Myosin-8 (Myh8) in Rattus norvegicus

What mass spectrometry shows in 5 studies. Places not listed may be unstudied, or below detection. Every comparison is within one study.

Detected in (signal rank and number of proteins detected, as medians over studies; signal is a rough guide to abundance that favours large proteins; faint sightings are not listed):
• muscle	no. 5 of 1400 (1 study)
• skeletal muscle	no. 24 of 2600 (2 studies, 5 to 43)
• tibialis anterior muscle	no. 57 of 640 (1 study)
• plantaris muscle	no. 470 of 1100 (1 study)

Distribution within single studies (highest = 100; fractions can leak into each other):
• skeletal muscle 100
• skeletal muscle 100, lung 1

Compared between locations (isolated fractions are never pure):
• skeletal muscle vs liver, both fresh frozen, in Rattus norvegicus: quantified only in muscle frozen (n=4)
• skeletal muscle vs heart, in Rattus norvegicus: quantified only in muscle (n=8, technical repeats)